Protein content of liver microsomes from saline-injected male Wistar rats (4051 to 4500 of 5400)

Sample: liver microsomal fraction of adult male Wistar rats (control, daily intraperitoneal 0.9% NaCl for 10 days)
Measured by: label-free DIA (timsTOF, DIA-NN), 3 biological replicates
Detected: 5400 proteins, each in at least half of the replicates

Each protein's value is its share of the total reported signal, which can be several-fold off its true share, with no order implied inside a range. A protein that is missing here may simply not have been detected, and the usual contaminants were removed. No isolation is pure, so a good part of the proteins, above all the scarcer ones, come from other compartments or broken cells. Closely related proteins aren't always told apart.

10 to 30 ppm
A0ABK0L1F1, Ig-like domain-containing protein
A0ABK0L1R8, Ig-like domain-containing protein
A0ABK0LCB3, Nucleic acid binding protein
A0ABK0LTR0, Ig-like domain-containing protein
AABR07055527.1, Nucleophosmin [D3ZP59]
Abcb8, Mitochondrial potassium channel ATP-binding subunit [Q5RKI8]
Abhd3, Phospholipase ABHD3 [D4A3D4]
Abraxas2, Abraxas 2, BRISC complex subunit [D4A415]
Acot4, Acyl-CoA thioesterase 4 [D3ZIQ1]
Acsm2, Acyl-coenzyme A synthetase ACSM2, mitochondrial [O70490]
Acvr1, Activin receptor type-1 [P80201]
Ada, Adenosine deaminase [A0A8I6AB50]
Adgrl2, Adhesion G protein-coupled receptor L2 [O88923]
Ahctf1, AT hook containing transcription factor 1 [A0A0G2K160]
Akap8l, A-kinase anchoring protein 8 like [A0A8I6AV30]
Alg8, Alpha-1,3-glucosyltransferase [E9PT91]
Ano6, Anoctamin [A0A8I5Y1S2]
Anxa13, Annexin [A0A8I6ARW1]
Ap1ar, Adaptor-related protein complex 1 associated regulatory protein [A0A8I6A5I3]
Arhgdib, Rho GDP dissociation inhibitor beta [A0A8I5ZXI2]
Arhgef1, Rho guanine nucleotide exchange factor 1 [Q9Z1I6]
Atp2b3, Plasma membrane calcium-transporting ATPase 3 [Q64568]
Bnip3l, BCL2 interacting protein 3 like [A0A8I6AG85]
Btbd9, BTB/POZ domain-containing protein 9 [Q5PQR3]
C19h1orf198, Similar to human chromosome 1 open reading frame 198 [D3ZY47]
C2, Complement C2 [A0A8J8YKQ8]
Cavin2, Caveolae-associated protein 2 [Q66H98]
Cbr4, 3-oxoacyl-[acyl-carrier-protein] reductase [Q7TS56]
Ccl9, C-C motif chemokine ligand 9 [Q5FVN3]
Cd68, Macrosialin [F7F2B3]
Cd93, Complement component C1q receptor [Q9ET61]
Cdc42ep4, CDC42 effector protein 4 [B1WC33]
Cdh5, Cadherin-5 [F1M7E5]
Cdk13, Cyclin-dependent kinase 13 [A0A8I6AEX0]
Cgn, Cingulin [A0A8I6A4L9]
Chmp2b, Charged multivesicular body protein 2B [A0A8I5Y9Y9]
Clcn5, H(+)/Cl(-) exchange transporter 5 [P51796]
Cldn1, Claudin-1 [P56745]
Clpp, ATP-dependent Clp protease proteolytic subunit [M0RAD5]
Clybl, Citramalyl-CoA lyase, mitochondrial [Q5I0K3]
Cnnm3, Metal transporter [A0A8I6A1K3]
Cnot10, CCR4-NOT transcription complex subunit 10 [Q5XIA4]
Cog3, Conserved oligomeric Golgi complex subunit 3 [A0ABK0LEZ8]
Col4a2, Collagen type IV alpha 2 chain [A0A8I6AHV3]
Commd7, COMM domain containing 7 [A0ABK0LV51]
Cox11, Cytochrome c oxidase copper chaperone COX11 [D3ZNJ0]
Cox7c, Cytochrome c oxidase subunit 7C, mitochondrial [P80432]
Crot, Peroxisomal carnitine O-octanoyltransferase [P11466]
Csnk2a1, Casein kinase II subunit alpha [P19139]
Cyp4b1, Cytochrome P450 4B1 [P15129]
Cyria, CYFIP related Rac1 interactor A [A6HAQ2]
Ddx46, Probable ATP-dependent RNA helicase DDX46 [Q62780]
Denr, Density-regulated protein [D3ZU54]
Dhx37, DEAH-box helicase 37 [A0ABK0LZ73]
Dip2a, Disco-interacting protein 2 homolog A [A0A0G2KB74]
Dmac1, Distal membrane arm assembly component 1 [A0ABK0L7U9]
Dmac2, Distal membrane-arm assembly complex protein 2 [Q5I0I4]
Dmap1, DNA methyltransferase 1-associated protein 1 [Q568Y6]
Dnajc19, Mitochondrial import inner membrane translocase subunit TIM14 [A0A8I6A0C7]
Dnm1l, Dynamin-1-like protein [O35303]
Dock2, Dedicator of cytokinesis 2 [A0A8I5ZRT6]
Dock8, Dedicator of cytokinesis 8 [A0A8I6A829]
Drosha, Drosha ribonuclease III [A0A8I5Y0A2]
Dynlt1, Dynein light chain Tctex-type 1 [Q9Z336]
Echdc1, Ethylmalonyl-CoA decarboxylase [Q6AYG5]
Edem1, alpha-1,2-Mannosidase [D3ZJE0]
Eif2ak3, Eukaryotic translation initiation factor 2-alpha kinase 3 [Q9Z1Z1]
Emb, Embigin [O88775]
Eml4, Echinoderm microtubule-associated protein-like 4 [A0A0G2K2Z0]
ENSRNOG00000064041, Ig-like domain-containing protein [A0A8I6AQD7]
ENSRNOG00000065040, Ig-like domain-containing protein [A0A8I6A7R6]
ENSRNOG00000069828, Ig-like domain-containing protein [A0A8I6ALM0]
Entpd2, Ectonucleoside triphosphate diphosphohydrolase 2 [O35795]
Eny2, Transcription and mRNA export factor ENY2 [A0A8I5ZLL7]
Ep400, E1A-binding protein p400 [A0A0G2JU09]
Epc1, Enhancer of polycomb homolog [A0A8I6G2P8]
Esam, Endothelial cell-selective adhesion molecule [Q6AYD4]
Exoc1, Exocyst complex component 1 [A0A0G2K2V5]
Exoc3, Exocyst complex component 3 [Q62825]
Fadd, FAS-associated death domain protein [Q8R2E7]
Fam241a, Family with sequence similarity 241 member A [A0A8I5ZRI5]
Fbln1, Fibulin-1 [A0A8I6AAN5]
Fbxo11, F-box only protein 11 [Q7TSL3]
Fgr, Tyrosine-protein kinase Fgr [Q6P6U0]
Fhip2a, FHF complex subunit HOOK interacting protein 2A [A0A8I5ZMI3]
Fhit, Bis(5'-adenosyl)-triphosphatase [Q9JIX3]
Fig4, FIG4 phosphoinositide 5-phosphatase [A0A8I6ADY9]
Fip1l1, Pre-mRNA 3'-end-processing factor FIP1 [Q5U317]
Fkbp10, peptidylprolyl isomerase [Q5U2V1]
Flad1, Bifunctional FAD diphosphatase/FAD synthase [D4A4P4]
Fmnl2, Formin-like 2 [A0ABK0L3S1]
Fyco1, FYVE and coiled-coil domain-containing protein 1 [D3Z9D2]
Gak, Cyclin-G-associated kinase [P97874]
Gatd1, Glutamine amidotransferase-like class 1 domain-containing protein 1 [A0ABK0LYL5]
Ghitm, Growth hormone-inducible transmembrane protein [Q5XIA8]
Glipr2, Golgi-associated plant pathogenesis-related protein 1 [A0A8I5ZJ62]
Gnai1, Guanine nucleotide-binding protein G(i) subunit alpha-1 [P10824]
Gopc, Golgi-associated PDZ and coiled-coil motif-containing protein [A0A8I5ZTW6]
Hdhd5, Haloacid dehalogenase-like hydrolase domain-containing 5 [A0A8I6A520]
Higd2a, HIG1 hypoxia inducible domain family, member 2A [B2GV65]
Hip1, Huntingtin-interacting protein 1 [A0A8I5Y6T0]
Iba57, Iron-sulfur cluster assembly factor IBA57, mitochondrial [D4ADG2]
Igbp1, Immunoglobulin-binding protein 1 [O08836]
Il13ra1, Interleukin 13 receptor subunit alpha 1 [A0A8I6A7D4]
Inhbc, Inhibin beta C chain [Q9WUK5]
Ints9, Integrator complex subunit 9 [A0A8I5ZQE1]
Isca2, Iron-sulfur cluster assembly 2 homolog, mitochondrial [A0ABK0LB94]
Jmjd8, JmjC domain-containing protein 8 [Q6AY40]
Jph4, AP-1 complex subunit gamma [A0ABK0LF69]
Kpna3, Importin subunit alpha [A0A8I5ZWC6]
Leg1, Liver enriched gene 1 [F1M171]
Leng8, Leukocyte receptor cluster member 8 [A0A0G2K0W4]
Lgr4, Leucine-rich repeat-containing G-protein coupled receptor 4 [Q9Z2H4]
Lifr, Leukemia inhibitory factor receptor [O70535]
Lpcat1, Lysophosphatidylcholine acyltransferase 1 [Q1HAQ0]
Lpp, Lipoma-preferred partner homolog [Q5XI07]
Lrrc8d, Volume-regulated anion channel subunit LRRC8D [Q5U308]
Ltn1, E3 ubiquitin-protein ligase listerin [F1M9Q3]
Lxn, Latexin [Q64361]
Med10, Mediator of RNA polymerase II transcription subunit 10 [D4A7K6]
Med8, Mediator of RNA polymerase II transcription subunit 8 [A0A8I6AIE4]
Mest, Mesoderm-specific transcript homolog protein [Q6P5P5]
Mfsd3, Major facilitator superfamily domain-containing protein 3 [Q4V8E5]
Mical2, F-actin monooxygenase [A0A8I6AIG9]
Miga2, Mitoguardin 2 [A0A0G2KAE6]
Mmaa, Metabolism of cobalamin associated A [A0ABK0LT57]
Mphosph6, M phase phosphoprotein 6 [A0ABK0LWZ1]
Mrpl35, Large ribosomal subunit protein bL35m [A0A8I5Y039]
Msrb1, Methionine-R-sulfoxide reductase B1 [Q52KJ8]
Mtmr1, phosphatidylinositol-3,5-bisphosphate 3-phosphatase [A0A0G2JUZ0]
Mtmr2, Phosphatidylinositol-3,5-bisphosphate 3-phosphatase MTMR2 [D3ZA31]
Myd88, Myeloid differentiation primary response protein MyD88 [Q6Y1S1]
Nadk, NAD kinase [A0A8I5ZN64]
Ncoa5, Nuclear receptor coactivator 5 [A0A8I6AHM9]
Nenf, Neudesin [Q6IUR5]
Nol7, Nucleolar protein 7 [D3ZAQ6]
Nolc1, Nucleolar and coiled-body phosphoprotein 1 [P41777]
Nop53, Ribosome biogenesis protein NOP53 [A0A8I6AQV7]
Nos3, Nitric oxide synthase 3 [Q62600]
Nploc4, Nuclear protein localization protein 4 homolog [Q9ES54]
Nudt12, NAD-capped RNA hydrolase NUDT12 [D4A2H8]
Nudt5, ADP-sugar pyrophosphatase [Q6AY63]
Nxt2, NTF2-related export protein 2 [B2GV77]
Ocln, Occludin [Q6P6T5]
P2ry14, Purinergic receptor P2Y14 [Q5XIX4]
Paf1, RNA polymerase II-associated factor 1 homolog [Q4V886]
Pals2, Protein associated with LIN7 2, MAGUK p55 family member [A0A0G2K4N7]
Parp16, Protein mono-ADP-ribosyltransferase PARP16 [Q5U2Q4]
Parp9, Poly (ADP-ribose) polymerase family, member 9 [A0A8I5ZMQ5]
Pcsk7, Proprotein convertase subtilisin/kexin type 7 [Q62849]
Pelo, Protein pelota homolog [Q5XIP1]
Pex26, Peroxisomal biogenesis factor 26 [A6ILB8]
Pex7, Peroxin-7 [A0ABK0M033]
Pgam5, Serine/threonine-protein phosphatase PGAM5, mitochondrial [G3V9N1]
Pglyrp2, Peptidoglycan recognition protein 2 [M0R485]
Pgm2, Phosphoglucomutase 2 [F7FLB2]
Pigg, Phosphatidylinositol glycan anchor biosynthesis, class G [M0R9J2]
Pik3cb, Phosphatidylinositol 4,5-bisphosphate 3-kinase catalytic subunit beta isoform [Q9Z1L0]
Pik3r1, Phosphatidylinositol 3-kinase regulatory subunit alpha [Q63787]
Pisd, Phosphatidylserine decarboxylase proenzyme, mitochondrial [D3ZAW2]
Plpp6, Polyisoprenoid diphosphate/phosphate phosphohydrolase PLPP6 [Q66H88]
Plvap, Plasmalemma vesicle-associated protein [Q9WV78]
Pnpla3, Patatin-like phospholipase domain containing 3 [A0ABK0LMA4]
Pnpla6, Patatin-like phospholipase domain containing 6 [M0R715]
Ppcdc, Phosphopantothenoylcysteine decarboxylase [A0A8I6A6H7]
Ppp2r5e, Serine/threonine-protein phosphatase 2A 56 kDa regulatory subunit [A0ABK0LBC2]
Ppp3ca, Protein phosphatase 3 catalytic subunit alpha [P63329]
Prpf3, U4/U6 small nuclear ribonucleoprotein Prp3 [A0A8I6GK69]
Psmg1, Proteasome assembly chaperone 1 [A0A8I6A4K6]
Psph, Phosphoserine phosphatase [Q5M819]
Ptp4a1, Protein tyrosine phosphatase type IVA 1 [Q78EG7]
Pxn, Paxillin [Q66H76]
Pxylp1, 2-phosphoxylose phosphatase 1 [Q66H78]
Pycard, PYD and CARD domain containing [G3V8L1]
Q642A4, UPF0598 protein C8orf82 homolog
Rab11fip1, Rab11 family-interacting protein 1 [A0A0G2JYK2]
Rab34, Ras-related protein Rab-34 [Q5U1Y1]
Rai14, Ankycorbin [Q5U312]
Rap2a, Ras-related protein Rap-2 [A0ABK0M907]
Rap2c, Ras-related protein Rap-2 [D3ZK56]
Rcbtb1, RCC1 and BTB domain containing protein 1 [A0A8I5ZM64]
Rfc1, Replication factor C subunit 1 [A0A0G2JVK8]
Rhbdd3, Rhomboid domain-containing protein 3 [Q642B3]
Riok3, Serine/threonine-protein kinase RIO3 [D3ZND9]
Rnf5, E3 ubiquitin-protein ligase RNF5 [Q5M807]
Rp2, Protein XRP2 [A0ABK0LEV2]
Rpp40, Ribonuclease P protein subunit p40 [Q5BK64]
Rps6ka1, Ribosomal protein S6 kinase [F1LXV0]
RT1-CE1, RT1 class I, locus1 [A0ABK0L3M9]
Slc25a26, Mitochondrial S-adenosylmethionine carrier protein [A0A8I6AAR8]
Slc25a51, Mitochondrial nicotinamide adenine dinucleotide transporter SLC25A51 [Q52KK3]
Slc30a1, Proton-coupled zinc antiporter SLC30A1 [Q62720]
Slc35c2, Solute carrier family 35 member C2 [B2RYM9]
Slc38a7, Sodium-coupled neutral amino acid transporter 7 [Q6JWR2]
Smarca4, SWI/SNF-related matrix-associated actin-dependent regulator of chromatin subfamily A member 4 [Q8K1P7]
Smarcd2, SWI/SNF-related matrix-associated actin-dependent regulator of chromatin subfamily D member 2 [O54772]
Smc3, Structural maintenance of chromosomes protein 3 [P97690]
Snap47, Synaptosomal-associated protein 47 [Q6P6S0]
Snx13, Sorting nexin 13 [A0A8I6GI34]
Snx27, Sorting nexin 27 [A0ABK0M1K9]
Srpk1, SRSF protein kinase 1 [A0A0U1RRU0]
Srrt, Arsenite-resistance protein 2 [A0A8I6AM26]
Stau2, Double-stranded RNA-binding protein Staufen homolog 2 [Q68SB1]
Strn4, Striatin 4 [A0A0G2JX43]
Stx17, Syntaxin-17 [Q9Z158]
Sugp2, SURP and G patch domain containing 2 [A0A8I6A138]
Sult1c2al1, Sulfotransferase [F1LNK1]
Supv3l1, ATP-dependent RNA helicase SUPV3L1, mitochondrial [Q5EBA1]
Syap1, Synapse-associated protein 1 [F7F350]
Tars3, threonine--tRNA ligase [A0A8I6AAW1]
Tbc1d20, TBC1 domain family, member 20 [A0ABZ3NN82]
Tbc1d24, TBC1 domain family member 24 [A0A0G2K5B0]
Tcea1, Transcription elongation factor A protein 1 [Q4KLL0]
Tdrkh, Tudor and KH domain containing [A0ABK0L3D0]
Tecpr1, Tectonin beta-propeller repeat-containing protein 1 [Q3ZBA0]
Terf2ip, Telomeric repeat-binding factor 2-interacting protein 1 [Q5EAN7]
Tgfb1i1, Transforming growth factor beta-1-induced transcript 1 protein [Q99PD6]
Tm7sf3, Transmembrane 7 superfamily member 3 [Q5FVF4]
Tmem41b, Transmembrane protein 41B [Q5FVN2]
Tmem87b, Transmembrane protein 87B [A0ABK0L1U4]
Tnks, Poly [ADP-ribose] polymerase [A0ABK0LGN7]
Tnpo3, Transportin 3 [A0A8I6G251]
Toe1, Target of EGR1 protein 1 [A0A0G2JZE8]
Trappc1, Trafficking protein particle complex subunit 1 [Q2KMM2]
Trappc9, Trafficking protein particle complex subunit 9 [E9PU02]
Ttc7a, Tetratricopeptide repeat domain 7A [A0A0G2JX01]
Tubgcp6, Tubulin gamma complex component 6 [A0A8I6AN33]
Tysnd1, Peroxisomal leader peptide-processing protease [B1H261]
Ube3a, HECT-type E3 ubiquitin transferase [A0A8I5ZM14]
Usf1, Rhodanese domain-containing protein [A0ABK0LEJ3]
Usp16, Ubiquitin carboxyl-terminal hydrolase 16 [Q2KJ09]
Vav2, Vav guanine nucleotide exchange factor 2 [A0ABK0LNK4]
Vma21, Vacuolar ATPase assembly factor VMA21 [D3ZM03]
Vps28, Vacuolar protein sorting-associated protein 28 homolog [A0A8I6AAI1]
Vps41, Vacuolar protein sorting-associated protein 41 homolog [D3ZVH6]
Vwf, von Willebrand factor [A0A8I6AF98]
Washc3, WASH complex subunit 3 [A0A8I6ATX8]
Wasl, Actin nucleation-promoting factor WASL [O08816]
Wbp11, WW domain-binding protein 11 [Q5PQQ2]
Xpot, Exportin-T [A0A8I5ZT11]
Ybx2, Y box binding protein 2 [D4A3P0]
Zc3h18, Zinc finger CCCH domain-containing protein 18 [Q6TQE1]
Zcchc7, Zinc finger CCHC domain-containing protein 7 [B1WC15]
Zfp619l1, Zinc finger protein 619 like 1 [A0A8I5Y542]
Zfyve26, Zinc finger FYVE domain-containing protein 26 [D4A8G9]
Zrsr2-ps1, Zinc finger (CCCH type), RNA binding motif and serine/arginine rich 1 [Q5RK33]
Zyx, Zyxin [A0A8I6AV84]

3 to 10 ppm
A0ABK0L6I8, Ig-like domain-containing protein
A0ABK0LF01, Ig-like domain-containing protein
Aamp, Angio-associated, migratory cell protein [A0ABK0LYE5]
Acot8, Acyl-coenzyme A thioesterase 8 [Q8VHK0]
Acsf3, Acyl-CoA synthetase family member 3 [D3ZUX7]
Akap5, A-kinase anchoring protein 5 [A0ABK0M644]
Akr1b7, Aldo-keto reductase family 1 member B7 [Q5RJP0]
Albfm1, Albumin superfamily member 1 [A0A8I6AB30]
Als2, Alsin [P0C5Y8]
Angptl2, Angiopoietin-like 2 [G3V862]
Ankrd28, Ankyrin repeat domain 28 [A0A8I5Y6T8]
Arfgap3, ADP-ribosylation factor GTPase-activating protein 3 [A0A0G2K4J0]
Arhgap1, Rho GTPase activating protein 1 [A0A0G2JYR5]
Arid2, AT-rich interaction domain 2 [A0ABK0LPV7]
Ascc2, Activating signal cointegrator 1 complex subunit 2 [A0A8I6A067]
Asns, Asparagine synthetase [glutamine-hydrolyzing] [P49088]
Borcs6, BLOC-1-related complex subunit 6 [Q66H43]
Borcs7, BLOC-1-related complex subunit 7 [A0ABK0LBS5]
Brox, BRO1 domain-containing protein BROX [Q4V8K5]
Camk2d, Calcium/calmodulin-dependent protein kinase type II subunit delta [P15791]
Ccpg1, Cell cycle progression 1 [A0ABK0L2Q3]
Cebpz, CCAAT/enhancer-binding protein zeta [A0A8I6ASJ7]
Cfd, Complement factor D [P32038]
Cgnl1, Cingulin-like 1 [A0A8I6AMD9]
Chmp3, Charged multivesicular body protein 3 [Q8CGS4]
Ciao1, Probable cytosolic iron-sulfur protein assembly protein CIAO1 [Q5M7T1]
Cib1, Calcium and integrin-binding protein 1 [Q9R010]
Clcn6, Chloride channel protein [D4A3H5]
Cmtr1, Cap-specific mRNA (nucleoside-2'-O-)-methyltransferase 1 [Q5U2Z5]
Cnst, Consortin, connexin sorting protein [A0A8I5ZKG8]
Cog2, Conserved oligomeric Golgi complex subunit 2 [D3ZT01]
Cog4, Conserved oligomeric Golgi complex subunit 4 [A0A8I6A5F9]
Cog8, Conserved oligomeric Golgi complex subunit 8 [A6IYY7]
Col1a2, Collagen alpha-2(I) chain [P02466]
Commd8, COMM domain containing 8 [B0K015]
Coro1b, Coronin-1B [O89046]
Coro7, Coronin-7 [O35828]
Cox16, Cytochrome c oxidase assembly protein COX16 homolog, mitochondrial [D3Z8B0]
Cpeb4, Cytoplasmic polyadenylation element binding protein 4 [A0A0G2K3Y6]
Ctps2, CTP synthase 2 [Q5U2N0]
Cygb, Cytoglobin [Q921A4]
Ddx28, RNA helicase [D4A7Q5]
Ddx39a, ATP-dependent RNA helicase DDX39A [Q5U216]
Ddx41, Probable ATP-dependent RNA helicase DDX41 [A0A8I6AB28]
Ddx51, ATP-dependent RNA helicase [A0A0G2K4S4]
Dennd11, DENN domain-containing protein 11 [Q0PGW2]
Dennd4c, DENN domain containing 4C [A0A0G2K089]
Dgcr8, Microprocessor complex subunit DGCR8 [D4A2G4]
Dhx35, Probable ATP-dependent RNA helicase DHX35 [A0A0G2JTM6]
Dmtn, Dematin actin binding protein [A0A8I6AT61]
Dpf2, Double PHD fingers 2 [A0ABK0LDI8]
Dpysl3, Dihydropyrimidinase-related protein 3 [Q62952]
Dym, Dymeclin [B4F766]
Eed, Polycomb protein EED [A0A8J8YPE2]
Efcab14, EF-hand calcium binding domain 14 [A0A8I5ZLM3]
Efna5, Ephrin-A5 [P97605]
Eif1ax, Eukaryotic translation initiation factor 4C [A0A8I6GJ49]
Emc6, ER membrane protein complex subunit 6 [A0ABK0LF02]
Engase, mannosyl-glycoprotein endo-beta-N-acetylglucosaminidase [D4AE03]
ENSRNOG00000065855, Ig-like domain-containing protein [A0A0G2JW41]
ENSRNOG00000070810, Ig-like domain-containing protein [D3ZMS7]
Entpd7, Ectonucleoside triphosphate diphosphohydrolase 7 [D3ZNB5]
Exoc5, Exocyst complex component 5 [P97878]
Exoc6, Exocyst complex component 6 [O54923]
Exoc6b, Exocyst complex component [A0A0G2JYR1]
Exoc7, Exocyst complex component 7 [O54922]
Exoc8, Exocyst complex component 8 [O54924]
Fabp4, Fatty acid-binding protein, adipocyte [P70623]
Fars2, Phenylalanine--tRNA ligase, mitochondrial [Q6AYQ3]
Fkbp15, peptidylprolyl isomerase [A0A8I5ZXY2]
Fmnl3, Formin-like 3 [A0A8I5ZLE1]
Folr2, Folate receptor beta [D4A4S5]
Frrs1, Ferric-chelate reductase 1 [A0A8I6A9S0]
Fscn1, Fascin [P85845]
G6pc3, Glucose-6-phosphatase 3 [Q6AZ83]
Gatad2a, GATA zinc finger domain containing 2A [A0ABK0LDI1]
Gcgr, Glucagon receptor [P30082]
Gemin2, Gem-associated protein 2 [Q9QZP1]
Gimap5, GTPase IMAP family member 5 [Q8K3L6]
Gmps, GMP synthase [glutamine-hydrolyzing] [Q4V7C6]
Gnptab, N-acetylglucosamine-1-phosphate transferase subunits alpha and beta [A0ABK0LSP2]
Gpatch8, G patch domain containing 8 [A0A8I6G8E6]
Gpr180, G protein-coupled receptor 180 [A0A096MKB1]
Gramd1c, GRAM domain containing 1C [A0A1W2Q652]
Gramd2b, GRAM domain-containing protein 2B [Q5FVG8]
Gtf3c1, General transcription factor 3C polypeptide 1 [Q63505]
Gulp1, PTB domain-containing engulfment adapter protein 1 [Q5PQS4]
H1f2, H1.2 linker histone, cluster member [A0A0G2K654]
Hdhd2, Haloacid dehalogenase-like hydrolase domain-containing protein 2 [Q6AYR6]
Hsd3b6, 3 beta-hydroxysteroid dehydrogenase/Delta 5-->4-isomerase type 4 [Q62878]
Hspa12b, Heat shock protein family A (Hsp70) member 12B [A0A8I5Y935]
Hspb1, Heat shock protein beta-1 [P42930]
Htatip2, Protein HTATIP2 [B0BNF8]
Ints13, Integrator complex subunit 13 [A0A8I5ZWB2]
Ints15, Integrator complex subunit 15 [F1M0G5]
Ints2, BRCA1 interacting helicase 1 [A0A096MJ28]
Ints5, Integrator complex subunit 5 [D3ZTW1]
Itsn1, Intersectin-1 [Q9WVE9]
Ivns1abp, Influenza virus NS1A binding protein [A0A0G2K427]
Khdrbs1, KH domain-containing, RNA-binding, signal transduction-associated protein 1 [Q91V33]
Kidins220, Kinase D-interacting substrate of 220 kDa [Q9EQG6]
Kif1b, Kinesin-like protein KIF1B [O88658]
Kptn, KICSTOR complex protein kaptin [A0ABK0LQC8]
Ldlrap1, Low density lipoprotein receptor adapter protein 1 [D3ZAR1]
Lrrc57, Leucine-rich repeat-containing protein 57 [Q5FVI3]
Lrrfip1, LRR binding FLII interacting protein 1 [A0A8I5Y1S8]
Lzic, Protein LZIC [Q5PQN7]
Marf1, Meiosis regulator and mRNA stability factor 1 [Q8VIG2]
Mark3, MAP/microtubule affinity-regulating kinase 3 [Q8VHF0]
Mcam, Cell surface glycoprotein MUC18 [Q9EPF2]
Med15, Mediator of RNA polymerase II transcription subunit 15 [A0A8I5ZVE0]
Med22, Mediator of RNA polymerase II transcription subunit 22 [A0JPN6]
Med31, Mediator of RNA polymerase II transcription subunit 31 [D4A7J4]
Mocs2, Molybdopterin synthase catalytic subunit [Q6AY59]
Mpi, Mannose-6-phosphate isomerase [Q68FX1]
Mrrf, Ribosome-recycling factor, mitochondrial [Q5RKI9]
Mul1, Mitochondrial ubiquitin ligase activator of NFKB 1 [D4A1H7]
Naa15, N(alpha)-acetyltransferase 15, NatA auxiliary subunit [A0A8I6A145]
Ncor2, Nuclear receptor co-repressor 2 [A0A0G2JU91]
Notch2, Neurogenic locus notch homolog protein 2 [Q9QW30]
Nr1h3, Nuclear receptor subfamily 1, group H, member 3 [A0A8I6ACE5]
Nudt16l1, Tudor-interacting repair regulator protein [A0A8I6A320]
Nudt3, Diphosphoinositol polyphosphate phosphohydrolase 1 [Q566C7]
Nup98, Nuclear pore complex protein Nup98-Nup96 [P49793]
Ogt, UDP-N-acetylglucosamine--peptide N-acetylglucosaminyltransferase 110 kDa subunit [A0A8I6A5Z2]
Oma1, Metalloendopeptidase OMA1, mitochondrial [D3ZS74]
Ovca2, Esterase OVCA2 [A0ABK0LFP2]
Pak2, Serine/threonine-protein kinase PAK 2 [Q64303]
Pank4, 4'-phosphopantetheine phosphatase [A0A8I5ZQ29]
Parvb, Parvin, beta [A0A0G2KB09]
Pcmtd1, Protein-L-isoaspartate O-methyltransferase domain-containing protein 1 [A0A8I5YBY9]
Pdxk, Pyridoxal kinase [G3V647]
Pigt, Phosphatidylinositol glycan anchor biosynthesis, class T [A0A8I6GIH3]
Pla2g15, Lysosomal phospholipase A and acyltransferase [Q675A5]
Pld3, 5'-3' exonuclease PLD3 [Q5FVH2]
Plpp1, Phospholipid phosphatase 1 [O08564]
Pml, Protein PML [A0A8I6AC37]
Pmvk, Phosphomevalonate kinase [Q5RK24]
Pno1, RNA-binding protein PNO1 [Q6VBQ8]
Polr2j, RNA polymerase II subunit J [D3ZQI0]
Ppat, Amidophosphoribosyltransferase [P35433]
Ppfibp1, PPFIA binding protein 1 [A0A8I6AGP2]
Ppih, Peptidyl-prolyl cis-trans isomerase [D3ZUZ9]
Ppm1b, Protein phosphatase 1B [P35815]
Ppp5c, Serine/threonine-protein phosphatase 5 [P53042]
Ptbp2, Polypyrimidine tract-binding protein 2 [Q66H20]
Ptpn2, Tyrosine-protein phosphatase non-receptor type 2 [P35233]
Ptpra, Receptor-type tyrosine-protein phosphatase alpha [A0A0G2JVR0]
Rab12, Ras-related protein Rab-12 [P35284]
Ralgapb, Ral GTPase activating protein non-catalytic subunit beta [A0A0G2K0K8]
Rbbp5, Retinoblastoma-binding protein 5 [D3ZC01]
Rcl1, RNA 3'-terminal phosphate cyclase-like protein [G3V7Z1]
Ric8a, Chaperone Ric-8A [Q80ZG1]
Rmc1, Regulator of MON1-CCZ1 [A0A8I6A9A5]
Rnf13, E3 ubiquitin-protein ligase RNF13 [Q66HG0]
Rnf14, E3 ubiquitin-protein ligase RNF14 [A6J3F9]
Safb2, Scaffold attachment factor B2 [A0A8I5ZLW4]
Scyl1, N-terminal kinase-like protein [Q5M9F8]
Serpina11, Serpin A11 [Q7TPA5]
Setd3, Actin-histidine N-methyltransferase [G3V6U9]
Sfxn5, Sideroflexin-5 [Q8CFD0]
Slc10a7, Sodium/bile acid cotransporter 7 [Q5PT50]
Slc25a46, Mitochondrial outer membrane protein SLC25A46 [Q5EB62]
Slc35b3, Adenosine 3'-phospho 5'-phosphosulfate transporter 2 [A0A8I6ACP7]
Slc9a7, Sodium/hydrogen exchanger [A0ABK0LXD6]
Smarca5, SWI/SNF related, matrix associated, actin dependent regulator of chromatin, subfamily a, member 5 [A0A8I5ZQQ5]
Snta1, Alpha-1-syntrophin [A0A8J8Y1B9]
St3gal4, CMP-N-acetylneuraminate-beta-galactosamide-alpha-2,3-sialyltransferase 4 [P61131]
Stat5b, Signal transducer and activator of transcription [A0A0G2JSR4]
Stk11ip, Serine/threonine-protein kinase 11-interacting protein [A0A0G2K9H2]
Stk25, Serine/threonine-protein kinase 25 [Q6V9V9]
Ston2, Stonin-2 [D4AB66]
Supt3h, SPT3 homolog, SAGA and STAGA complex component [A0ABK0LGK4]
Taf5l1, TATA-box binding protein associated factor 5 like 1 [A0ABK0M2M1]
Tcp11l2, T-complex protein 11-like protein 2 [Q568Z0]
Tgfbr1, TGF-beta receptor type-1 [P80204]
Tgfbr2, TGF-beta receptor type-2 [P38438]
Them7, Thioesterase superfamily member 7 [A0A0G2JYZ9]
Timp3, Metalloproteinase inhibitor 3 [P48032]
Tmem222, Transmembrane protein 222 [A0A8I6AIW6]
Tmlhe, Trimethyllysine dioxygenase, mitochondrial [Q91ZW6]
Tmod1, Tropomodulin-1 [P70567]
Tom1l2, Target of myb1 like 2 membrane trafficking protein [A0A8I5ZT36]
Trafd1, TRAF-type zinc finger domain-containing protein 1 [Q99MM4]
Trappc14, Trafficking protein particle complex subunit 14 [A0A0G2KAX2]
Trmt2a, tRNA (uracil-5-)-methyltransferase homolog A [A0A8I5ZNM4]
Trmt6, tRNA (adenine(58)-N(1))-methyltransferase non-catalytic subunit TRM6 [D3ZVK3]
Tsg101, Tumor susceptibility gene 101 protein [Q6IRE4]
Uba3, NEDD8-activating enzyme E1 catalytic subunit [Q99MI7]
Uba6, Ubiquitin-like modifier activating enzyme 6 [A0A8I5Y6L1]
Unc45a, Protein unc-45 homolog A [Q32PZ3]
Urb2, URB2 ribosome biogenesis homolog [D4AAN0]
Usp40, Ubiquitin carboxyl-terminal hydrolase 40 [D3ZL95]
Vezt, Vezatin [Q5XI52]
Vill, Villin-like [D3Z8F1]
Vps53, Vacuolar protein sorting-associated protein 53 homolog [A0A8I5ZUQ6]
Wdr46, WD repeat domain 46 [A0A8J8XQ12]
Zc3h7a, Zinc finger CCCH type containing 7 A [A0ABK0LCJ0]
Zfp281, Zinc finger protein 281 [A0ABK0M8Q5]
Zfp638, Zinc finger protein 638 [A0A8I6A6F3]
Zfx, Zinc finger protein X-linked [A0A096MJI1]
Znrd2, Zinc ribbon domain containing 2 [D3ZG88]
Zswim8, Zinc finger, SWIM-type containing 8 [A0A0G2K9R0]